## Pre-mRNA-splicing factor cwf22 (cwf22) in Schizosaccharomyces pombe

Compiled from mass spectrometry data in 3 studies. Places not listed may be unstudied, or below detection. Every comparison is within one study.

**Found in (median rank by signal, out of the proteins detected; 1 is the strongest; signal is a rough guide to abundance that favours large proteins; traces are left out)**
* cultured cells | no. 2300 of 3600 (1 study)

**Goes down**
* culture medium of Schizosaccharomyces pombe cells grown in defined synthetic medium for 12 h; phosphate starvation for 12 h vs phosphate-replete medium: 2.3-fold (n=3)

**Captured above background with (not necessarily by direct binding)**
* Protein A pull-downs from Schizosaccharomyces pombe cells; Bin3-Protein A pull-down vs untagged control pull-down: quantified only in Bin3 bait (n=2)